## Chlamydomonas reinhardtii chloroplast ribosome small-subunit (uS3-HA) affinity purification versus wild-type control (1 to 346 of 693)

Chlamydomonas cells carrying an HA-tagged chloroplast small-subunit ribosomal protein, uS3, were treated with chloramphenicol to stall chloroplast translation and crosslinked with formaldehyde. The tagged ribosomes and their associated proteins were captured on anti-HA beads and compared with the same purification from untagged wild-type cells. This approach is meant to recover both ribosomal proteins and weakly or transiently bound factors.

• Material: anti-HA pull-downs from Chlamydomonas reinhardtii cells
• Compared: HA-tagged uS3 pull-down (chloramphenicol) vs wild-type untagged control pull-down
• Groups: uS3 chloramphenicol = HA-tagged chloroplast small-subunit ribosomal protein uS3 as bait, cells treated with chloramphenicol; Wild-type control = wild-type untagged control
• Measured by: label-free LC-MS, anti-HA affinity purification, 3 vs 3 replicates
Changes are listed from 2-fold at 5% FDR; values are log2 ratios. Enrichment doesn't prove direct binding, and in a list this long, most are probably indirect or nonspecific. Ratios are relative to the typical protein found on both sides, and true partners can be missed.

Of 1611 proteins compared, 693 were enriched.

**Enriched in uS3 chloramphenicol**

| gene or accession | accession | name | log2 ratio |
| --- | --- | --- | --- |
| Cre-1.g2717007.t1.p1 | Cre-1.g2717007.t1.p1 |  | +8.1 |
| CHLRE_07g341850v5 | CHLRE_07g341850v5 | Translation initiation factor IF-2, chloroplastic | +7.6 |
| CHLRE_09g386200v5 | CHLRE_09g386200v5 | RNA-editing substrate-binding complex 6 protein domain-containing protein | +7.0 |
| CHLRE_06g255100v5 | CHLRE_06g255100v5 | Uncharacterized protein | +6.7 |
| RNJ1 | Cre16.g683050.t1.1 | RNase J-like protein | +6.6 |
| Cre-1.g2716955.t1.p1 | Cre-1.g2716955.t1.p1 |  | +6.4 |
| PST1 | CHLRE_07g331550v5 | Phosphoserine aminotransferase | +6.2 |
| CHLRE_02g111800v5 | CHLRE_02g111800v5 | Uncharacterized protein | +6.0 |
| CHLRE_14g624201v5 | CHLRE_14g624201v5 | Thioredoxin domain-containing protein | +5.9 |
| Cre-1.g2716998.t1.p1 | Cre-1.g2716998.t1.p1 |  | +5.9 |
| CHLRE_13g578650v5 | CHLRE_13g578650v5 | Similar to complex I intermediate-associated protein 30 | +5.7 |
| CHLRE_17g712300v5 | CHLRE_17g712300v5 | Uncharacterized protein | +5.7 |
| Cre-1.g2716997.t1.p1 | Cre-1.g2716997.t1.p1 |  | +5.6 |
| CHLRE_08g365692v5 | CHLRE_08g365692v5 | Uncharacterized protein | +5.5 |
| CHLRE_03g156050v5 | CHLRE_03g156050v5 | Ribosome-recycling factor, chloroplastic | +5.5 |
| TMU3 | CHLRE_12g501100v5 | tRNA (uracil-5-)-methyltransferase | +5.5 |
| Cre02.g073550.t1.2 | Cre02.g073550.t1.2 |  | +5.4 |
| Cre-1.g2717005.t1.p1 | Cre-1.g2717005.t1.p1 |  | +5.3 |
| CHLRE_15g635650v5 | CHLRE_15g635650v5 | SAP domain-containing protein | +5.3 |
| CHLRE_10g440050v5 | CHLRE_10g440050v5 | NAD-dependent epimerase/dehydratase | +5.3 |
| CHLRE_03g165000v5 | CHLRE_03g165000v5 | Translation elongation factor EFG/EF2, LepA-related | +5.2 |
| CHLRE_06g284550v5 | CHLRE_06g284550v5 | NusG-like N-terminal domain-containing protein | +5.2 |
| CHLRE_07g313700v5 | CHLRE_07g313700v5 | Glutamyl/glutaminyl-tRNA synthetase | +5.1 |
| CHLRE_07g335400v5 | CHLRE_07g335400v5 | ABC transporter domain-containing protein | +5.1 |
| PPD2 | CHLRE_17g734548v5 | Pyruvate phosphate dikinase, chloroplastic | +5.0 |
| Cre-1.g2717010.t1.p1 | Cre-1.g2717010.t1.p1 |  | +5.0 |
| PRPS5 | CHLRE_16g659950v5 | Plastid ribosomal protein S5 | +5.0 |
| IDS1 | CHLRE_08g372950v5 | 4-hydroxy-3-methylbut-2-enyl diphosphate reductase | +4.9 |
| Cre-1.g2716993.t1.p1 | Cre-1.g2716993.t1.p1 |  | +4.9 |
| CHLRE_04g214501v5 | CHLRE_04g214501v5 | polyribonucleotide nucleotidyltransferase | +4.9 |
| Cre-1.g2717055.t1.p1 | Cre-1.g2717055.t1.p1 |  | +4.9 |
| PRPL28 | CHLRE_06g265800v5 | Plastid ribosomal protein L28 | +4.9 |
| GWD1 | CHLRE_07g319300v5 | Alpha-glucan water dikinase | +4.8 |
| CHLRE_08g364800v5 | CHLRE_08g364800v5 | phosphoribosylformylglycinamidine synthase | +4.8 |
| PRPS1 | Cre09.g394750.t1.2 | Plastid ribosomal protein S1, polyribonucleotide nucleotidyltransferase | +4.8 |
| PRPL11 | CHLRE_10g423650v5 | Plastid ribosomal protein L11 | +4.8 |
| CHLRE_17g701700v5 | CHLRE_17g701700v5 | Plastid acyl-ACP desaturase | +4.8 |
| CHLRE_06g258733v5 | CHLRE_06g258733v5 | 2-isopropylmalate synthase | +4.8 |
| PRPS17 | CHLRE_02g118950v5 | Plastid ribosomal protein S17 | +4.8 |
| PRPS15 | CHLRE_06g264300v5 | Plastid ribosomal protein S15 | +4.7 |
| CHLRE_16g671950v5 | CHLRE_16g671950v5 | GIY-YIG domain-containing protein | +4.7 |
| Cre-1.g2716952.t1.p1 | Cre-1.g2716952.t1.p1 |  | +4.7 |
| CHLRE_01g055408v5 | CHLRE_01g055408v5 | acetate--CoA ligase | +4.7 |
| Cre-1.g2717050.t1.p1 | Cre-1.g2717050.t1.p1 |  | +4.7 |
| PWD1 | CHLRE_17g719900v5 | Phosphoglucan water dikinase | +4.6 |
| Cre10.g435800.t1.2 | Cre10.g435800.t1.2 | NAD-dependent epimerase/dehydratase | +4.6 |
| THIC | CHLRE_05g240850v5 | Hydroxymethylpyrimidine phosphate synthase | +4.6 |
| Cre-1.g2717056.t1.p1 | Cre-1.g2717056.t1.p1 |  | +4.6 |
| PRPL4 | CHLRE_11g479500v5 | Plastid ribosomal protein L4 | +4.6 |
| PRPS10 | CHLRE_03g195650v5 | Plastid ribosomal protein S10 | +4.5 |
| CHLRE_01g020918v5 | CHLRE_01g020918v5 | Peptidase M16C associated domain-containing protein | +4.5 |
| ZDS1 | CHLRE_07g314150v5 | Zeta-carotene desaturase | +4.5 |
| CHLI2 | CHLRE_12g510800v5 | Magnesium chelatase subunit I | +4.5 |
| PRPL10 | CHLRE_06g272850v5 | Plastid ribosomal protein L10 | +4.5 |
| PRPS13 | CHLRE_12g493950v5 | Plastid ribosomal protein S13 | +4.5 |
| CHLRE_48g761197v5 | CHLRE_48g761197v5 | Large ribosomal subunit protein uL3c | +4.4 |
| CHLD | CHLRE_05g242000v5 | Magnesium chelatase subunit D | +4.4 |
| PRPS6 | CHLRE_12g520600v5 | Plastid ribosomal protein S6 | +4.4 |
| Cre12.g483700.t2.1 | Cre12.g483700.t2.1 | Chloroplast-targeted RNA-binding protein | +4.4 |
| CHLRE_12g497350v5 | CHLRE_12g497350v5 | Uncharacterized protein | +4.4 |
| ERY2 | Q84U21 | Large ribosomal subunit protein uL22c | +4.4 |
| CHLRE_06g308450v5 | CHLRE_06g308450v5 | Uncharacterized protein | +4.3 |
| CHLRE_13g576400v5 | CHLRE_13g576400v5 | Branched-chain amino-acid transaminase | +4.3 |
| PRPL19 | CHLRE_17g734450v5 | Plastid ribosomal protein L19 | +4.3 |
| CHLRE_17g727700v5 | CHLRE_17g727700v5 | RNA helicase | +4.3 |
| Cre-1.g2716973.t1.p1 | Cre-1.g2716973.t1.p1 |  | +4.3 |
| PSRP1 | CHLRE_05g237450v5 | Plastid-specific ribosomal protein 1 | +4.3 |
| PRPL17 | CHLRE_02g108850v5 | Plastid ribosomal protein L17 | +4.3 |
| PRPL15 | CHLRE_14g612450v5 | Plastid ribosomal protein L15 | +4.3 |
| PSRP3 | CHLRE_02g083950v5 | Plastid-specific ribosomal protein 3 | +4.2 |
| Cre-1.g2717036.t1.p1 | Cre-1.g2717036.t1.p1 |  | +4.2 |
| Cre-1.g2716986.t1.p1 | Cre-1.g2716986.t1.p1 |  | +4.2 |
| Cre-1.g2716974.t1.p1 | Cre-1.g2716974.t1.p1 |  | +4.2 |
| FSD1 | Cre10.g436050.t1.2 | Fe superoxide dismutase | +4.2 |
| CPX1 | Cre02.g085450.t1.2 | Coproporphyrinogen III oxidase | +4.2 |
| Cre-1.g2716992.t1.p1 | Cre-1.g2716992.t1.p1 |  | +4.2 |
| GPD4 | CHLRE_10g421700v5 | Glycerol-3-phosphate dehydrogenase/dihydroxyacetone-3-phosphate reductase | +4.2 |
| PRPL18 | CHLRE_01g052100v5 | Plastid ribosomal protein L18 | +4.2 |
| PRPL13 | CHLRE_06g264350v5 | Plastid ribosomal protein L13 | +4.1 |
| PRPL24 | CHLRE_16g652550v5 | Plastid ribosomal protein L24 | +4.1 |
| KAS1 | CHLRE_11g467723v5 | 3-ketoacyl-CoA-synthase | +4.1 |
| DPA1 | CHLRE_17g734200v5 | L,L-diaminopimelate aminotransferase | +4.1 |
| PRPS20 | CHLRE_12g494750v5 | Plastid ribosomal protein S20 | +4.1 |
| EFP1 | CHLRE_16g691000v5 | Organellar elongation factor P | +4.1 |
| SHK7 | CHLRE_03g145747v5 | Chorismate synthase | +4.1 |
| CHLRE_11g479750v5 | CHLRE_11g479750v5 | signal-recognition-particle GTPase | +4.1 |
| CHLRE_02g084000v5 | CHLRE_02g084000v5 | Uncharacterized protein | +4.1 |
| THD1 | CHLRE_02g073200v5 | Threonine deaminase | +4.0 |
| CHLRE_02g143000v5 | CHLRE_02g143000v5 | Glycerol-3-phosphate acyltransferase | +4.0 |
| PRPL6 | CHLRE_09g415950v5 | Plastid ribosomal protein L6 | +4.0 |
| CHLRE_16g692901v5 | CHLRE_16g692901v5 | CobW C-terminal domain-containing protein | +3.9 |
| ALAD1 | CHLRE_02g091050v5 | Delta-aminolevulinic acid dehydratase | +3.9 |
| Cre-1.g2717004.t1.p1 | Cre-1.g2717004.t1.p1 |  | +3.9 |
| Cre-1.g2717059.t1.p1 | Cre-1.g2717059.t1.p1 |  | +3.9 |
| SHMT3 | CHLRE_09g411900v5 | Serine hydroxymethyltransferase 3 | +3.9 |
| CHLRE_06g306601v5 | CHLRE_06g306601v5 | anthranilate synthase | +3.9 |
| PRPL9 | CHLRE_12g556050v5 | Plastid ribosomal protein L9 | +3.9 |
| CHLRE_08g380201v5 | CHLRE_08g380201v5 | Uncharacterized protein | +3.9 |
| SQD1 | Cre16.g656400.t1.2 | UDP-sulfoquinovose synthase | +3.9 |
| DPD1 | CHLRE_01g050100v5 | Diaminopimelate decarboxylase | +3.8 |
| CLPB3 | CHLRE_02g090850v5 | ClpB chaperone, Hsp100 family | +3.8 |
| Cre-1.g2717058.t1.p1 | Cre-1.g2717058.t1.p1 |  | +3.8 |
| CHLRE_03g207400v5 | CHLRE_03g207400v5 | VWFA domain-containing protein | +3.8 |
| CHLRE_16g672300v5 | CHLRE_16g672300v5 | HMG box domain-containing protein | +3.7 |
| SCA1 | CHLRE_12g517900v5 | Chloroplast-associated SecA protein | +3.7 |
| CHLRE_02g097550v5 | CHLRE_02g097550v5 | Transcriptional regulatory protein | +3.7 |
| CHLRE_12g519900v5 | CHLRE_12g519900v5 | Mur ligase central domain-containing protein | +3.6 |
| GSF1 | CHLRE_12g514050v5 | Ferredoxin-dependent glutamate synthase | +3.6 |
| PRPL1 | CHLRE_02g088900v5 | Plastid ribosomal protein L1 | +3.6 |
| PRPL7 | CHLRE_13g581650v5 | Plastid ribosomal protein L7/L12 | +3.6 |
| UPS1 | CHLRE_09g409100v5 | Uroporphyrinogen-III synthase | +3.6 |
| ADK3 | CHLRE_12g494850v5 | Adenylate kinase | +3.5 |
| CHLRE_12g519100v5 | CHLRE_12g519100v5 | acetyl-CoA carboxytransferase | +3.5 |
| CHLRE_02g082250v5 | CHLRE_02g082250v5 | Homoserine kinase | +3.5 |
| PETs | A8J637 | Polyprotein of EF-Ts, chloroplastic | +3.5 |
| CHLRE_03g146187v5 | CHLRE_03g146187v5 | N-acetyl-gamma-glutamyl-phosphate reductase | +3.5 |
| HDS1 | CHLRE_12g490350v5 | 1-hydroxy-2-methyl-2-(E)-butenyl 4-diphosphate synthase | +3.5 |
| GSN1 | CHLRE_13g592200v5 | Glutamate synthase, NADH-dependent | +3.4 |
| APR1 | CHLRE_12g517150v5 | Adenylylphosphosulfate reductase | +3.4 |
| Cre-1.g2717054.t1.p1 | Cre-1.g2717054.t1.p1 |  | +3.4 |
| PRPL32 | CHLRE_07g352850v5 | Plastid ribosomal protein L32 | +3.3 |
| UPD1 | CHLRE_11g467700v5 | Uroporphyrinogen-III decarboxylase | +3.3 |
| CHLRE_12g484000v5 | CHLRE_12g484000v5 | CoA carboxyltransferase N-terminal domain-containing protein | +3.3 |
| PRPL31 | CHLRE_08g365400v5 | Plastid ribosomal protein L31 | +3.3 |
| CHLRE_09g388500v5 | CHLRE_09g388500v5 | Rubisco LSMT substrate-binding domain-containing protein | +3.2 |
| AMA2 | CHLRE_08g362450v5 | Alpha-amylase | +3.2 |
| CHLRE_07g314650v5 | CHLRE_07g314650v5 | Chloroplast RecA recombination protein | +3.2 |
| CHLRE_07g357350v5 | CHLRE_07g357350v5 | Nitrogen regulatory protein PII | +3.2 |
| CHLRE_01g061077v5 | CHLRE_01g061077v5 | Uncharacterized protein | +3.2 |
| CHLRE_10g421600v5 | CHLRE_10g421600v5 | threonine--tRNA ligase | +3.2 |
| FER1 | Cre09.g387800.t1.2 | Pre-apoferritin | +3.2 |
| EFG1 | CHLRE_02g076250v5 | Chloroplast elongation factor G | +3.2 |
| TAL1 | CHLRE_01g032650v5 | Transaldolase | +3.2 |
| CHLRE_18g749497v5 | CHLRE_18g749497v5 | phosphoribosylamine--glycine ligase | +3.2 |
| CHLRE_03g208050v5 | CHLRE_03g208050v5 | 3-hydroxyacyl-[acyl-carrier-protein] dehydratase | +3.2 |
| CHLRE_12g552200v5 | CHLRE_12g552200v5 | Starch phosphorylase | +3.2 |
| PURA | A8IW34 | Adenylosuccinate synthetase, chloroplastic | +3.1 |
| CPN23 | CHLRE_12g505850v5 | Chaperonin 23 | +3.1 |
| PRX1 | Cre06.g257601.t1.2 | 2-cys peroxiredoxin, chloroplastic | +3.1 |
| CHLRE_08g378850v5 | CHLRE_08g378850v5 | Ribose-phosphate pyrophosphokinase | +3.1 |
| AAD1 | CHLRE_03g206600v5 | Acetohydroxyacid dehydratase | +3.1 |
| CHLRE_13g602350v5 | CHLRE_13g602350v5 | indole-3-glycerol-phosphate synthase | +3.1 |
| CHLRE_01g034400v5 | CHLRE_01g034400v5 | 6-phosphogluconolactonase | +3.0 |
| PRPS16 | CHLRE_12g494450v5 | Plastid ribosomal protein S16 | +3.0 |
| ADH1 | CHLRE_17g746997v5 | Dual function alcohol/acetaldehyde dehydrogenase | +3.0 |
| CHLRE_14g621650v5 | CHLRE_14g621650v5 | Malonyl-CoA:ACP transacylase (MAT) domain-containing protein | +3.0 |
| THS1 | CHLRE_10g451900v5 | Threonine synthase | +3.0 |
| CHLRE_03g172000v5 | CHLRE_03g172000v5 | 3-oxoacyl-[acyl-carrier-protein] reductase | +3.0 |
| GSA | Q39566 | Glutamate-1-semialdehyde 2,1-aminomutase, chloroplastic | +3.0 |
| Cre03.g156600.t1.2 | Cre03.g156600.t1.2 |  | +3.0 |
| PGK1 | CHLRE_11g467770v5 | Phosphoglycerate kinase, chloroplast precursor | +3.0 |
| PRKA | P19824 | Phosphoribulokinase, chloroplastic | +3.0 |
| CMP2 | CHLRE_06g308500v5 | Carbamoyl phosphate synthase, small subunit | +3.0 |
| TEF10a | CHLRE_03g146167v5 | Uncharacterized protein | +2.9 |
| ASD1 | CHLRE_09g389689v5 | Aspartate semialdehyde dehydrogenase | +2.9 |
| Cre-1.g2716979.t1.p1 | Cre-1.g2716979.t1.p1 |  | +2.9 |
| SHK6 | CHLRE_03g181300v5 | 5-enolpyruvylshikimate-3-phosphate synthase | +2.9 |
| CHLRE_14g630847v5 | CHLRE_14g630847v5 | Uncharacterized protein | +2.9 |
| AHD1 | CHLRE_18g749447v5 | Bifunctional aspartate kinase/homoserine dehydrogenase | +2.9 |
| PRPL29 | CHLRE_06g259850v5 | Putative chloroplast ribosomal protein L29, imported to chloroplast, large ribosomal subunit | +2.9 |
| ATS1 | CHLRE_03g203850v5 | ATP-sulfurylase | +2.8 |
| CHLRE_01g054850v5 | CHLRE_01g054850v5 | Uncharacterized protein | +2.8 |
| CHLRE_09g401515v5 | CHLRE_09g401515v5 | FAD-binding FR-type domain-containing protein | +2.8 |
| SHK1 | CHLRE_17g726750v5 | 3-deoxy-D-arabino-heptulosonate 7-phosphate synthetase | +2.8 |
| ALS1 | CHLRE_09g386758v5 | Acetolactate synthase, large subunit | +2.8 |
| CHLRE_13g573250v5 | CHLRE_13g573250v5 | Uncharacterized protein | +2.8 |
| CHLRE_01g016514v5 | CHLRE_01g016514v5 | Dihydrolipoyl dehydrogenase | +2.8 |
| SSS3 | CHLRE_06g282000v5 | Soluble starch synthase III | +2.8 |
| Cre07.g336950.t1.1 | Cre07.g336950.t1.1 | Starch phosphorylase | +2.8 |
| TRK1 | CHLRE_02g080200v5 | Transketolase | +2.8 |
| CHLRE_06g278255v5 | CHLRE_06g278255v5 | Uncharacterized protein | +2.7 |
| CHLRE_12g537581v5 | CHLRE_12g537581v5 | MGS-like domain-containing protein | +2.7 |
| AAI1 | CHLRE_10g434750v5 | Acetohydroxy acid isomeroreductase | +2.7 |

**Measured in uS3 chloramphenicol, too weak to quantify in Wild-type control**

| gene | protein | replicates detected |
| --- | --- | --- |
| Cre-1.g2717001.t1.p1 |  | 3/3 |
| CHLRE_13g581900v5 | SET domain-containing protein | 3/3 |
| PRPL21 | Plastid ribosomal protein L21 | 3/3 |
| CHLRE_01g001550v5 | Translation initiation factor IF-3 | 3/3 |
| CHLRE_05g235550v5 | Uncharacterized protein | 3/3 |
| Cre-1.g2717057.t1.p1 |  | 3/3 |
| PRPL27 | Plastid ribosomal protein L27 | 3/3 |
| CHLRE_13g566300v5 | Uncharacterized protein | 3/3 |
| CHLRE_03g148950v5 | Putative organellar polyribonucleotide phosphorylase/nucleotidyltransferase | 3/3 |
| CHLRE_10g436650v5 | Uncharacterized protein | 3/3 |
| CHLRE_01g027150v5 | DEAD/DEAH-box helicase | 3/3 |
| CHLRE_17g734564v5 | RNA-editing substrate-binding complex 8 protein HEAT repeats domain-containing protein | 3/3 |
| CHLRE_17g720450v5 | Uncharacterized protein | 3/3 |
| CHLRE_15g639750v5 | RAP domain-containing protein | 3/3 |
| CHLRE_01g033832v5 | DEAD box RNA helicase | 3/3 |
| CHLRE_01g021251v5 | argininosuccinate lyase | 3/3 |
| CHLRE_06g272450v5 | FAST kinase leucine-rich domain-containing protein | 3/3 |
| CHLRE_08g372250v5 | ABC transporter domain-containing protein | 3/3 |
| MBD1 | PsbD mRNA maturation factor Nac2, chloroplastic | 3/3 |
| CHLRE_03g186000v5 | MEKHLA domain-containing protein | 3/3 |
| PDC2 | Pyruvate dehydrogenase, E1 component, alpha subunit | 3/3 |
| NOA1 | Nitric oxide associated protein | 3/3 |
| CHLRE_13g583400v5 | RAP domain-containing protein | 3/3 |
| CHLRE_10g421200v5 | Uncharacterized protein | 3/3 |
| CHLRE_03g191950v5 | RimM N-terminal domain-containing protein | 3/3 |
| CHLRE_13g562150v5 | Obg-like ATPase 1 | 3/3 |
| CHLRE_03g193100v5 | Uncharacterized protein | 3/3 |
| CHLRE_01g025551v5 | Uncharacterized protein | 3/3 |
| CHLRE_17g744997v5 | Uncharacterized protein | 3/3 |
| CHLRE_04g214545v5 | Uncharacterized protein | 3/3 |
| CHLRE_09g395600v5 | Uncharacterized protein | 3/3 |
| CHLRE_10g432400v5 | Uncharacterized protein | 3/3 |
| CHLRE_13g605850v5 | Uncharacterized protein | 3/3 |
| HIS7 | Imidazole glycerol phosphate synthase | 3/3 |
| CHLRE_06g265100v5 | ABC transporter domain-containing protein | 3/3 |
| PRPL33 | Plastid ribosomal protein L33 | 3/3 |
| PRPL35 | Plastid ribosomal protein L35 | 3/3 |
| CHLRE_02g091550v5 | Uncharacterized protein | 3/3 |
| BCA2 | Branched-chain amino acid aminotransferase | 3/3 |
| CHLRE_07g349300v5 | Uncharacterized protein | 3/3 |
| CHLRE_03g200095v5 | Uncharacterized protein | 3/3 |
| CHLRE_06g290350v5 | Uncharacterized protein | 3/3 |
| PRPS21 | Plastid ribosomal protein S21 | 3/3 |
| CHLRE_16g689871v5 | isoleucine--tRNA ligase | 3/3 |
| CHLRE_06g262650v5 | RAP domain-containing protein | 3/3 |
| PPR7 | Pentatrichopeptide repeat protein | 3/3 |
| CHLRE_07g315400v5 | Simlar to nitric oxide associated protein protein of CSG family | 3/3 |
| CHLRE_02g145000v5 | Ribosome-binding factor A | 3/3 |
| CHLRE_15g640400v5 | RAP domain-containing protein | 3/3 |
| Cre06.g296700.t1.2 | Hydrogenase assembly factor/biotin synthase | 3/3 |
| CHLRE_07g318750v5 | Phosphoribosylformylglycinamidine cyclo-ligase | 3/3 |
| CHLRE_16g658450v5 | GTPase Der | 3/3 |
| CHLRE_15g640450v5 | RAP domain-containing protein | 3/3 |
| CGS1 | Cystathionine gamma-synthase | 3/3 |
| GSR2 | Glutathione reductase | 3/3 |
| CHLRE_03g149150v5 | Uncharacterized protein | 3/3 |
| CHLRE_14g630301v5 | CRM domain-containing protein | 3/3 |
| CHLRE_01g043000v5 | Radical SAM core domain-containing protein | 3/3 |
| WSN1 | Tryptophan synthetase alpha subunit | 3/3 |
| GRX6 | Glutaredoxin, CGFS type | 3/3 |
| SUI2 | Translation initiation factor SUI1 family protein | 3/3 |
| CHLRE_03g170800v5 | CR027 protein | 3/3 |
| CHLRE_02g079600v5 | phenylalanine--tRNA ligase | 3/3 |
| Cre03.g200431.t1.1 |  | 3/3 |
| CHLRE_02g095121v5 | RNA-binding S4 domain-containing protein | 3/3 |
| CHLRE_16g693202v5 | assimilatory sulfite reductase (ferredoxin) | 3/3 |
| CHLRE_02g103400v5 | Uncharacterized protein | 3/3 |
| CHLRE_09g406200v5 | Prolyl-tRNA synthetase | 3/3 |
| CHLRE_16g676850v5 | AAA+ ATPase domain-containing protein | 3/3 |
| CHLRE_03g202100v5 | Uncharacterized protein | 3/3 |
| CHLRE_14g614550v5 | Tbc2 translation factor, chloroplastic | 3/3 |
| CHLRE_12g519550v5 | Uncharacterized protein | 3/3 |
| CGE2 | GrpE nucleotide release factor | 3/3 |
| CHLRE_11g481115v5 | C2H2-type domain-containing protein | 3/3 |
| DPS1 | Dihydrodipicolinate synthase | 3/3 |
| CHLRE_13g566150v5 | rRNA methyltransferase 1, mitochondrial | 3/3 |
| CHLRE_12g550700v5 | phosphoribosylglycinamide formyltransferase 1 | 3/3 |
| CHLRE_17g721650v5 | MEKHLA domain-containing protein | 3/3 |
| CHLRE_06g278129v5 | Mitochondrial transcription termination factor | 3/3 |
| DPE1 | alpha-1,4-glucanotransferase | 3/3 |
| CHLRE_12g503550v5 | 2-C-methyl-D-erythritol 2,4-cyclodiphosphate synthase | 3/3 |
| HMO1 | Heme oxygenase | 3/3 |
| CHLRE_07g350950v5 | Uncharacterized protein | 3/3 |
| CHLRE_50g761447v5 | SAM-dependent MTase RsmB/NOP-type domain-containing protein | 3/3 |
| CHLRE_15g638450v5 | RAP domain-containing protein | 3/3 |
| CHLRE_15g638050v5 | RAP-domain containing protein | 3/3 |
| CHLRE_16g662000v5 | ATP-dependent RNA helicase | 3/3 |
| XRN2 | 5\ to 3\ exoribonuclease | 3/3 |
| CHLRE_06g271850v5 | ABC transporter domain-containing protein | 3/3 |
| CHLRE_12g495500v5 | Uncharacterized protein | 3/3 |
| CPL11 | Translation factor | 3/3 |
| CHLRE_06g278148v5 | 2-hydroxy-3-oxopropionate reductase | 3/3 |
| ASL4 | O-acetylserine (Thiol)-lyase/cysteine synthase | 3/3 |
| GPX1 | Glutathione peroxidase, selenoprotein | 3/3 |
| AGK1 | Acetylglutamate kinase | 3/3 |
| CGL74 | Uncharacterized protein | 3/3 |
| CHLRE_07g320900v5 | Phytanoyl-CoA dioxygenase | 3/3 |
| CHLRE_16g649400v5 | Putative rRNA (guanine-N2-)-methyltransferase | 3/3 |
| CHLRE_09g395650v5 | Rieske-like [2Fe-2S] domain-containing protein | 3/3 |
| HYDA1 | Iron hydrogenase | 3/3 |
| CHLRE_16g684900v5 | Uncharacterized protein | 3/3 |
| DSP8 | Dual-specificity protein phosphatase | 3/3 |
| UPD3 | Uroporphyrinogen decarboxylase | 3/3 |
| CHLRE_01g013350v5 | Uncharacterized protein | 3/3 |
| CHLRE_09g407900v5 | S-adenosylmethionine-dependent methyltransferase domain-containing protein | 3/3 |
| CHLRE_02g141706v5 | Era-type G domain-containing protein | 3/3 |
| CGL77 | GCVT N-terminal domain-containing protein | 3/3 |
| CHLRE_09g390986v5 | Aspartyl-tRNA synthetase | 3/3 |
| CHLRE_17g697900v5 | Uncharacterized protein | 3/3 |
| CHLRE_02g109050v5 | RAP domain-containing protein | 3/3 |
| CHLRE_12g507550v5 | Uncharacterized protein | 3/3 |
| CHLRE_04g216950v5 | beta-ketoacyl-[acyl-carrier-protein] synthase III | 3/3 |
| AMA1 | Alpha-amylase | 3/3 |
| ppa1 | Soluble inorganic pyrophosphatase 1, chloroplastic | 3/3 |
| CHLRE_14g627850v5 | 4-hydroxy-tetrahydrodipicolinate reductase | 3/3 |
| CHLRE_16g691800v5 | Flavodoxin-like domain-containing protein | 3/3 |
| NIC7 | Quinolinate synthetase A | 3/3 |
| CHLRE_10g436600v5 | EngC GTPase domain-containing protein | 3/3 |
| FBA1 | Fructose-1,6-bisphosphate aldolase | 3/3 |
| CHLRE_02g102100v5 | Methyltransferase domain-containing protein | 3/3 |
| CHLRE_09g399100v5 | Uncharacterized protein | 3/3 |
| CHLRE_01g034380v5 | RanBP2-type domain-containing protein | 3/3 |
| CHLRE_09g403145v5 | Uncharacterized protein | 3/3 |
| CHLRE_09g411800v5 | Uncharacterized protein | 3/3 |
| CHLRE_17g715500v5 | Thioredoxin domain-containing protein | 3/3 |
| CHLRE_11g476100v5 | RAP domain-containing protein | 3/3 |
| CHLRE_07g347500v5 | Uncharacterized protein | 3/3 |
| CGL37 | Shikimate kinase-related protein | 3/3 |
| CHLRE_12g487100v5 | methionine--tRNA ligase | 3/3 |
| Cre-1.g2717049.t1.p1 |  | 3/3 |
| CHLRE_06g269650v5 | CBM20 domain-containing protein | 3/3 |
| CHLRE_15g639650v5 | RAP domain-containing protein | 3/3 |
| PYR2 | Aspartate carbamoyltransferase | 3/3 |
| CHLRE_02g095128v5 | Uncharacterized protein | 3/3 |
| CHLRE_09g389615v5 | Mac1 | 3/3 |
| CHLRE_03g155850v5 | SPOC domain-containing protein | 3/3 |
| CHLRE_02g090276v5 | Uncharacterized protein | 3/3 |
| CHLRE_16g658526v5 | Uncharacterized protein | 3/3 |
| CHLRE_06g307551v5 | Uncharacterized protein | 3/3 |
| CHLRE_12g524950v5 | EngB-type G domain-containing protein | 3/3 |
| RFK2 | Riboflavin kinase | 3/3 |
| PPS2 | Geranylgeranyl diphosphate synthase | 3/3 |
| CHLRE_15g639700v5 | RAP domain-containing protein | 3/3 |
| CHLRE_13g568150v5 | Uncharacterized protein | 3/3 |
| CHLRE_08g358350v5 | Uncharacterized protein | 3/3 |
| HIS1 | N-5-phosphoribosyl-ATP transferase | 3/3 |
| CHLRE_13g603250v5 | Tbc2 translation factor, chloroplastic | 3/3 |
| Cre01.g066552.t1.1 | Thioredoxin f1 | 3/3 |
| APX1 | Ascorbate peroxidase | 3/3 |
| CHLRE_14g611200v5 | Uncharacterized protein | 3/3 |
| CHLRE_05g231000v5 | Uncharacterized protein | 3/3 |
| CHLRE_07g350500v5 | valine--tRNA ligase | 3/3 |
| PRT1 | Anthranilate phosphoribosyltransferase | 3/3 |
| CHLRE_04g218700v5 | Chloroplast translation initiation factor, IF-1 | 3/3 |
| CHLRE_01g024251v5 | ATP-dependent helicase HrpB | 3/3 |
| CHLRE_07g348800v5 | Uncharacterized protein | 3/3 |
| CHLRE_36g759647v5 | Sucrose phosphatase-like domain-containing protein | 3/3 |
| CHLRE_09g402997v5 | Uncharacterized protein | 3/3 |
| CHLRE_17g721500v5 | Granule-bound starch synthase I | 3/3 |
| ANS2 | Anthranilate synthase, beta subunit | 3/3 |
| Cre-1.g2717052.t1.p1 |  | 3/3 |
| CHLRE_07g352800v5 | tRNA ligase phosphodiesterase domain-containing protein | 3/3 |
| MSRA4 | Peptide methionine sulfoxide reductase | 3/3 |
| CHLRE_02g082877v5 | serine--tRNA ligase | 3/3 |
| CHLRE_12g541777v5 | SET domain-containing protein | 3/3 |
| HSP70D | Heat shock protein 70D | 3/3 |
| CHLRE_08g363874v5 | Alpha-glucan water dikinase phosphohistidine-like domain-containing protein | 3/3 |
| CHLRE_06g278147v5 | Uncharacterized protein | 3/3 |
| CHLRE_18g748397v5 | Uncharacterized protein | 3/3 |
| WSN2 | Tryptophan synthase beta subunit | 3/3 |
| CHLRE_04g218150v5 | protein-serine/threonine phosphatase | 3/3 |
| CHLRE_08g383450v5 | FIST domain-containing protein | 3/3 |
| CHLRE_16g680850v5 | Tbc2 translation factor, chloroplastic | 3/3 |

Many of the most enriched proteins act in chloroplast translation: initiation factors IF-2 and IF-3, the ribosome-recycling factor and a LepA-type elongation factor, along with plastid ribosomal proteins. RNA metabolism is also well represented, including RNase J, a polynucleotide phosphorylase, a DEAD-box helicase and RNA-editing substrate-binding complex proteins. Several unnamed plastid-encoded proteins rank high, which fits a chloroplast-localized bait.